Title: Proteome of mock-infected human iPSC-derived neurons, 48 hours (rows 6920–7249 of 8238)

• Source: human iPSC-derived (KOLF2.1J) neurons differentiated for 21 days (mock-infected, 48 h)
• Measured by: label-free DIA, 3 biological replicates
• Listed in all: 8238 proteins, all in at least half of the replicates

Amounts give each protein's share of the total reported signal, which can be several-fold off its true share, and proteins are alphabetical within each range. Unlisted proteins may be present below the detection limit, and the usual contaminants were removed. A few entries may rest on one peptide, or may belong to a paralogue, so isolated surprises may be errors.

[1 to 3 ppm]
symbol,name
ABCB9,ABC-type oligopeptide transporter ABCB9
ABHD14A,Protein ABHD14A
ABT1,Activator of basal transcription 1
ACE,Angiotensin-converting enzyme
ACTB,"Actin, cytoplasmic 1"
ADAM17,Disintegrin and metalloproteinase domain-containing protein 17
ADGRA1,Adhesion G protein-coupled receptor A1
AFG1L,AFG1-like ATPase
AKAP11,A-kinase anchor protein 11
ALKBH2,DNA oxidative demethylase ALKBH2
ALKBH8,tRNA (carboxymethyluridine(34)-5-O)-methyltransferase ALKBH8
AMBRA1,Activating molecule in BECN1-regulated autophagy protein 1
AMIGO3,Amphoterin-induced protein 3
AMOTL2,Angiomotin-like protein 2
ANAPC10,Anaphase-promoting complex subunit 10
ANKH,Mineralization regulator ANKH
ARID4B/ARID4A,AT-rich interactive domain-containing protein 4B
ARL14EP,ARL14 effector protein
ARNT2,Aryl hydrocarbon receptor nuclear translocator 2
ARRDC1,Arrestin domain-containing protein 1
ATF7/ATF2,Cyclic AMP-dependent transcription factor ATF-7
ATR,Serine/threonine-protein kinase ATR
B9D1,B9 domain-containing protein 1
BAG3,BAG family molecular chaperone regulator 3
BAIAP3,BAI1-associated protein 3
BAZ1A,Bromodomain adjacent to zinc finger domain protein 1A
BEND4,BEN domain-containing protein 4
BICD2,Protein bicaudal D homolog 2
BLTP2,Bridge-like lipid transfer protein family member 2
BORCS6,BLOC-1-related complex subunit 6
BRD9,Bromodomain-containing protein 9
BRF1,Transcription factor IIIB 90 kDa subunit
BRINP2,BMP/retinoic acid-inducible neural-specific protein 2
BTRC,F-box/WD repeat-containing protein 1A
BUB1,Mitotic checkpoint serine/threonine-protein kinase BUB1
C19orf47,Uncharacterized protein C19orf47
CABIN1,Calcineurin-binding protein cabin-1
CAMTA1,Calmodulin-binding transcription activator 1
CCDC28B,Coiled-coil domain-containing protein 28B
CCDC97,Coiled-coil domain-containing protein 97
CCNT1/CCNT2,Cyclin-T1
CD2AP,CD2-associated protein
CDK19/CDK8,Cyclin-dependent kinase 19
CDKN2D,Cyclin-dependent kinase 4 inhibitor D
CENPB,Major centromere autoantigen B
CERK,Ceramide kinase
CHRM2,Muscarinic acetylcholine receptor M2
CHRNA5,Neuronal acetylcholine receptor subunit alpha-5
CIP2A,Protein CIP2A
CIT,Citron Rho-interacting kinase
CLASRP,CLK4-associating serine/arginine rich protein
CLIP4,CAP-Gly domain-containing linker protein 4
CNOT6L,CCR4-NOT transcription complex subunit 6-like
COA5,Cytochrome c oxidase assembly factor 5
COMMD6,COMM domain-containing protein 6
CRELD2,Protein disulfide isomerase CRELD2
CRIM1,Cysteine-rich motor neuron 1 protein
CRISPLD1,Cysteine-rich secretory protein LCCL domain-containing 1
CRY2,Cryptochrome-2
CUSTOS,Protein CUSTOS
CYB561D2,Transmembrane reductase CYB561D2
DAB1,Disabled homolog 1
DDX55,ATP-dependent RNA helicase DDX55
DEF8,Differentially expressed in FDCP 8 homolog
DET1,DET1 homolog
DHFR,Dihydrofolate reductase
DNAAF2,Protein kintoun
DNAL4,Dynein axonemal light chain 4
DOCK5,Dedicator of cytokinesis protein 5
DTX4,E3 ubiquitin-protein ligase DTX4
DYNC2I1,Cytoplasmic dynein 2 intermediate chain 1
DYNC2LI1,Cytoplasmic dynein 2 light intermediate chain 1
DYNLT2B,Dynein light chain Tctex-type protein 2B
DYRK2,Dual specificity tyrosine-phosphorylation-regulated kinase 2
DZIP3,E3 ubiquitin-protein ligase DZIP3
EGFR,Epidermal growth factor receptor
EIF2AK3,Eukaryotic translation initiation factor 2-alpha kinase 3
ELMOD1,ELMO domain-containing protein 1
ELOVL1,Very long chain fatty acid elongase 1
ELP4,Elongator complex protein 4
ENC1,Ectoderm-neural cortex protein 1
EPHA8,Ephrin type-A receptor 8
ERCC5,DNA excision repair protein ERCC-5
ERO1B,ERO1-like protein beta
ETNK2,Ethanolamine kinase 2
EZH2,Histone-lysine N-methyltransferase EZH2
FABP7,"Fatty acid-binding protein, brain"
FAM110A,Protein FAM110A
FAM168A,Protein FAM168A
FAM193A,Protein FAM193A
FBXL4,F-box/LRR-repeat protein 4
FGGY,FGGY carbohydrate kinase domain-containing protein
FHIP2B,FHF complex subunit HOOK-interacting protein 2B
GCC2,GRIP and coiled-coil domain-containing protein 2
GCFC2,Intron Large complex component GCFC2
GDF11,Growth/differentiation factor 11
GIGYF1,GRB10-interacting GYF protein 1
GKAP1,G kinase-anchoring protein 1
GLRA2,Glycine receptor subunit alpha-2
GNPTAB,N-acetylglucosamine-1-phosphotransferase subunits alpha/beta
GOLM1,Golgi membrane protein 1
GPATCH1,G patch domain-containing protein 1
GPR180,Integral membrane protein GPR180
GRM4,Metabotropic glutamate receptor 4
GTPBP2,GTP-binding protein 2
GTPBP8,GTP-binding protein 8
GXYLT1,Glucoside xylosyltransferase 1
HAUS2,HAUS augmin-like complex subunit 2
HERC3,Probable E3 ubiquitin-protein ligase HERC3
HGH1,Protein HGH1 homolog
HIVEP1,Zinc finger protein 40
HMGXB4,HMG domain-containing protein 4
HPR/HP,Haptoglobin-related protein
HSD3B7,3 beta-hydroxysteroid dehydrogenase type 7
HSPB1,Heat shock protein beta-1
IFT57,Intraflagellar transport protein 57 homolog
IFT80,Intraflagellar transport protein 80 homolog
IKBKB,Inhibitor of nuclear factor kappa-B kinase subunit beta
ING2,Inhibitor of growth protein 2
INO80,Chromatin-remodeling ATPase INO80
IRS2,Insulin receptor substrate 2
JAKMIP3,Janus kinase and microtubule-interacting protein 3
JPH4,Junctophilin-4
JTB,Protein JTB
KAT6A,Histone acetyltransferase KAT6A
KCNA6,Potassium voltage-gated channel subfamily A member 6
KCND1,A-type voltage-gated potassium channel KCND1
KCNH7,Voltage-gated inwardly rectifying potassium channel KCNH7
KCTD3,BTB/POZ domain-containing protein KCTD3
KDM3A,Lysine-specific demethylase 3A
KIF22,Kinesin-like protein KIF22
KIF7,Kinesin-like protein KIF7
KLHL20,Kelch-like protein 20
KMT2A,Histone-lysine N-methyltransferase 2A
KMT2B,Histone-lysine N-methyltransferase 2B
KNTC1,Kinetochore-associated protein 1
KXD1,KxDL motif-containing protein 1
LENG1,Leukocyte receptor cluster member 1
LETM2,"LETM1 domain-containing protein LETM2, mitochondrial"
LMTK2,Serine/threonine-protein kinase LMTK2
LRRN1,Leucine-rich repeat neuronal protein 1
LRRN3,Leucine-rich repeat neuronal protein 3
LYPD1,Ly6/PLAUR domain-containing protein 1
LZTS3,Leucine zipper putative tumor suppressor 3
MAP3K13,Mitogen-activated protein kinase kinase kinase 13
MBIP,MAP3K12-binding inhibitory protein 1
MCC,Colorectal mutant cancer protein
MED15,Mediator of RNA polymerase II transcription subunit 15
MEF2A/MEF2D/MEF2C,Myocyte-specific enhancer factor 2A
MGAT5B,"Alpha-1,6-mannosylglycoprotein 6-beta-N-acetylglucosaminyltransferase B"
MIDEAS,Mitotic deacetylase-associated SANT domain protein
MIEF2,Mitochondrial dynamics protein MID49
MMADHC,Cobalamin trafficking protein CblD
MPHOSPH6,M-phase phosphoprotein 6
MSL2,E3 ubiquitin-protein ligase MSL2
MTCL1,Microtubule cross-linking factor 1
MTRF1,"Peptide chain release factor 1, mitochondrial"
MTURN,Maturin
MYO1D/MYO1G,Unconventional myosin-Id
MYO7B/MYO7A,Unconventional myosin-VIIb
MYO9B,Unconventional myosin-IXb
NAAA,N-acylethanolamine-hydrolyzing acid amidase
NCOA1,Nuclear receptor coactivator 1
NCOA6,Nuclear receptor coactivator 6
NCOR2,Nuclear receptor corepressor 2
NDST3,Bifunctional heparan sulfate N-deacetylase/N-sulfotransferase 3
NFAT5,Nuclear factor of activated T-cells 5
NFYA,Nuclear transcription factor Y subunit alpha
NHERF1,Na(+)/H(+) exchange regulatory cofactor NHE-RF1
NPTXR,Neuronal pentraxin receptor
NR2C1,Nuclear receptor subfamily 2 group C member 1
NR2C2AP,Nuclear receptor 2C2-associated protein
NSMCE2,E3 SUMO-protein ligase NSE2
NSUN3,"tRNA (cytosine(34)-C(5))-methyltransferase, mitochondrial"
NUCB2,Nucleobindin-2
NUS1,Dehydrodolichyl diphosphate synthase complex subunit NUS1
NXPH4,Neurexophilin-4
P4HA2,Prolyl 4-hydroxylase subunit alpha-2
PAFAH2,"Platelet-activating factor acetylhydrolase 2, cytoplasmic"
PAPOLG,Poly(A) polymerase gamma
PAWR,PRKC apoptosis WT1 regulator protein
PAXIP1,PAX-interacting protein 1
PCNT,Pericentrin
PDLIM5,PDZ and LIM domain protein 5
PDLIM7,PDZ and LIM domain protein 7
PDSS2,All trans-polyprenyl-diphosphate synthase PDSS2
PDZD7,PDZ domain-containing protein 7
PEX10,Peroxisome biogenesis factor 10
PFKFB3,"6-phosphofructo-2-kinase/fructose-2,6-bisphosphatase 3"
PHF8,Histone lysine demethylase PHF8
PIGL,N-acetylglucosaminyl-phosphatidylinositol de-N-acetylase
PIGM,"GPI alpha-1,4-mannosyltransferase I, catalytic subunit"
PIGX,"GPI alpha-1,4-mannosyltransferase I, stabilizing subunit"
PLIN3,Perilipin-3
PLTP,Phospholipid transfer protein
POT1,Protection of telomeres protein 1
PPCDC,Phosphopantothenoylcysteine decarboxylase
PPP1R13B,Apoptosis-stimulating of p53 protein 1
PPP1R16B,Protein phosphatase 1 regulatory inhibitor subunit 16B
PPP2R3B,Serine/threonine-protein phosphatase 2A regulatory subunit B'' subunit beta
PRDM11,PR domain-containing protein 11
PRDM2,PR domain zinc finger protein 2
PRKD1,Serine/threonine-protein kinase D1
PRODH,"Proline dehydrogenase 1, mitochondrial"
PRPS2,Ribose-phosphate pyrophosphokinase 2
PRRT3,Proline-rich transmembrane protein 3
PYGL,"Glycogen phosphorylase, liver form"
PYROXD1,Pyridine nucleotide-disulfide oxidoreductase domain-containing protein 1
R3HDM4,R3H domain-containing protein 4
RAB34,Ras-related protein Rab-34
RCBTB1,RCC1 and BTB domain-containing protein 1
REL,Proto-oncogene c-Rel
REPS2,RalBP1-associated Eps domain-containing protein 2
RFX1,MHC class II regulatory factor RFX1
RFX5,DNA-binding protein RFX5
RGS18,Regulator of G-protein signaling 18
RIF1,Telomere-associated protein RIF1
RIMKLA,N-acetylaspartylglutamate synthase A
RIT1,GTP-binding protein Rit1
RND2,Rho-related GTP-binding protein RhoN
ROR1,Inactive tyrosine-protein kinase transmembrane receptor ROR1
RPP21,Ribonuclease P protein subunit p21
RPUSD4,"Pseudouridylate synthase RPUSD4, mitochondrial"
RRN3,RNA polymerase I-specific transcription initiation factor RRN3
RTN4R,Reticulon-4 receptor
RYBP,RING1 and YY1-binding protein
S100A10,Protein S100-A10
SCML4,Sex comb on midleg-like protein 4
SDF4,45 kDa calcium-binding protein
SEC14L2,SEC14-like protein 2
SECISBP2L,Selenocysteine insertion sequence-binding protein 2-like
SEMA4A,Semaphorin-4A
SEMA6B,Semaphorin-6B
SENP2,Sentrin-specific protease 2
SH3BP2,SH3 domain-binding protein 2
SHCBP1,SHC SH2 domain-binding protein 1
SLAIN1,SLAIN motif-containing protein 1
SLC16A3,Monocarboxylate transporter 4
SLC24A2,Sodium/potassium/calcium exchanger 2
SLC25A16,Solute carrier family 25 member 16
SLC26A2,Sulfate transporter
SLC35G2,Solute carrier family 35 member G2
SLC45A1,Proton-associated sugar transporter A
SMAP,Small acidic protein
SMYD4,Protein-lysine N-methyltransferase SMYD4
SNAPIN,SNARE-associated protein Snapin
SNRNP35,U11/U12 small nuclear ribonucleoprotein 35 kDa protein
SNX16,Sorting nexin-16
SOBP,Sine oculis-binding protein homolog
SPATA2,Spermatogenesis-associated protein 2
SPINDOC,Spindlin interactor and repressor of chromatin-binding protein
SPIRE2,Protein spire homolog 2
SPOUT1,28S rRNA (uridine-N(3))-methyltransferase
SRRM4,Serine/arginine repetitive matrix protein 4
SRXN1,Sulfiredoxin-1
ST3GAL5,"Lactosylceramide alpha-2,3-sialyltransferase"
ST6GAL1,"Beta-galactoside alpha-2,6-sialyltransferase 1"
STARD3,StAR-related lipid transfer protein 3
STK11IP,Serine/threonine-protein kinase 11-interacting protein
STOX2,Storkhead-box protein 2
STRADB,STE20-related kinase adapter protein beta
SUCO,SUN domain-containing ossification factor
SUZ12,Polycomb protein SUZ12
SYT12,Synaptotagmin-12
TADA3,Transcriptional adapter 3
TAF2,Transcription initiation factor TFIID subunit 2
TAF5,Transcription initiation factor TFIID subunit 5
TAF5L,TAF5-like RNA polymerase II p300/CBP-associated factor-associated factor 65 kDa subunit 5L
TAF7,Transcription initiation factor TFIID subunit 7
TATDN2,3'-5' RNA nuclease TATDN2
THTPA,Thiamine-triphosphatase
TIMM10B,Mitochondrial import inner membrane translocase subunit Tim10 B
TK1,"Thymidine kinase, cytosolic"
TLCD3A,TLC domain-containing protein 3A
TLNRD1,Talin rod domain-containing protein 1
TMBIM6,Bax inhibitor 1
TMEM145,Transmembrane protein 145
TMEM161A,Transmembrane protein 161A
TMEM179,Transmembrane protein 179
TMEM44,Transmembrane protein 44
TMEM53,Transmembrane protein 53
TMEM62,Transmembrane protein 62
TMEM74B,Transmembrane protein 74B
TNR,Tenascin-R
TNRC6C,Trinucleotide repeat-containing gene 6C protein
TPK1,Thiamine pyrophosphokinase 1
TRAM1L1,Translocating chain-associated membrane protein 1-like 1
TRGC2/TRGC1,T cell receptor gamma constant 2
TRIM25,E3 ubiquitin/ISG15 ligase TRIM25
TRIM68,E3 ubiquitin-protein ligase TRIM68
TTC3,E3 ubiquitin-protein ligase TTC3
TTC39A,Tetratricopeptide repeat protein 39A
TTC4,Tetratricopeptide repeat protein 4
TTC8,Tetratricopeptide repeat protein 8
TUBGCP6,Gamma-tubulin complex component 6
UBN2,Ubinuclein-2
UNKL,Putative E3 ubiquitin-protein ligase UNKL
USP16,Ubiquitin carboxyl-terminal hydrolase 16
VANGL1,Vang-like protein 1
VASH2,Tubulinyl-Tyr carboxypeptidase 2
VLDLR,Very low-density lipoprotein receptor
WDR74,WD repeat-containing protein 74
WIPI1,WD repeat domain phosphoinositide-interacting protein 1
WRN,Bifunctional 3'-5' exonuclease/ATP-dependent helicase WRN
XKR8,XK-related protein 8
YBX2,Y-box-binding protein 2
YIPF1,Protein YIPF1
ZBED1,E3 SUMO-protein ligase ZBED1
ZBTB33,Transcriptional regulator Kaiso
ZC3H6,Zinc finger CCCH domain-containing protein 6
ZCCHC10,Zinc finger CCHC domain-containing protein 10
ZCRB1,Zinc finger CCHC-type and RNA-binding motif-containing protein 1
ZDHHC20,Palmitoyltransferase ZDHHC20
ZFAND6,AN1-type zinc finger protein 6
ZFC3H1,Zinc finger C3H1 domain-containing protein
ZFP62,Zinc finger protein 62 homolog
ZFTA,Zinc finger translocation-associated protein
ZFX/ZFY,Zinc finger X-chromosomal protein
ZNF280C,Zinc finger protein 280C
ZNF292,Zinc finger protein 292
ZNF362,Zinc finger protein 362
ZNF423,Zinc finger protein 423
ZNF451,E3 SUMO-protein ligase ZNF451
ZNF574,Zinc finger protein 574
ZNF592,Zinc finger protein 592
ZNF608,Zinc finger protein 608
ZNF672,Zinc finger protein 672
ZNF728/ZNF208/ZNF676/…,Zinc finger protein 728
ZNF737,Zinc finger protein 737
ZNF830,Zinc finger protein 830